**Cavia porcellus TALDO1 (Transaldolase)**

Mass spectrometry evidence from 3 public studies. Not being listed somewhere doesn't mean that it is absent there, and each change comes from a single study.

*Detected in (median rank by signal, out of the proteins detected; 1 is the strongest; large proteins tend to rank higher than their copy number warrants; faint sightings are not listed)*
- retina [no. 140 of 6600 (1 study)]
- choroid [no. 230 of 6700 (1 study)]
- cochlea [no. 140 of 1300 (1 study)]
- sclera [no. 350 of 6100 (1 study)]

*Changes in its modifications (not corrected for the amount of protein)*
- S237 phosphorylation (XP_003461358.1): aortic constriction plus isoproterenol heart failure vs sham control, in left ventricle free wall of guinea pig hearts: 1.4× lower (n=4)